## ribose-5-phosphate isomerase (CHLRE_03g187450v5), Chlamydomonas reinhardtii

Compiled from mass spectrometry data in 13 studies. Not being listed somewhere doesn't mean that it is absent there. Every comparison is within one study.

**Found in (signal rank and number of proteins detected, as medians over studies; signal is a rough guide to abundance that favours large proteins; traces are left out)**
- cultured cells — #290 of 2600 (11 studies, middle half 260 to 390)

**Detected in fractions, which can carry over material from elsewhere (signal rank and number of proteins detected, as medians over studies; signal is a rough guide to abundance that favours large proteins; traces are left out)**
- cultured cells, thylakoids — #660 of 2200 (1 study)

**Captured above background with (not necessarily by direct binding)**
- uL5c-HA pull-down vs untagged control, both after 15 min at 40 °C [anti-HA pull-downs of plastid ribosomes (uL5c-HA) from Chlamydomonas reinhardtii CC-1690 cells vs anti-HA pull-downs from Chlamydomonas reinhardtii CC-1690 cells without HA-tagged protein]: 5-fold (n=3)